## CGN1 – Conglutinin in Bos taurus [P23805]

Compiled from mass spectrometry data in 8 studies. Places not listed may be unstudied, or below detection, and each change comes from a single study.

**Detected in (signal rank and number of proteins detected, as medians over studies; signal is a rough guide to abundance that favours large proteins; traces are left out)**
- blood plasma; #74 of 220 (2 studies, 72 to 75)
- cumulus cells; #480 of 2100 (1 study)
- liver; #290 of 720 (1 study)
- corpus luteum; #690 of 1700 (1 study)

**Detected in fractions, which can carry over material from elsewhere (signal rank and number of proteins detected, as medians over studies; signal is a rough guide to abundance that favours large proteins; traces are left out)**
- uterine fluid, extracellular vesicles; #180 of 2100 (1 study)
- endometrium, decellularized extracellular matrix; #360 of 1900 (1 study)
- ovarian medulla, decellularized extracellular matrix; #420 of 2200 (1 study)
- ovarian cortex, decellularized extracellular matrix; #410 of 1900 (1 study)
- oviduct, decellularized extracellular matrix; #510 of 2500 (1 study)

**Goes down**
- heat inactivation after EV depletion vs no heat inactivation, in small extracellular vesicles isolated by ultracentrifugation from foetal bovine serum: 1.7-fold (n=3)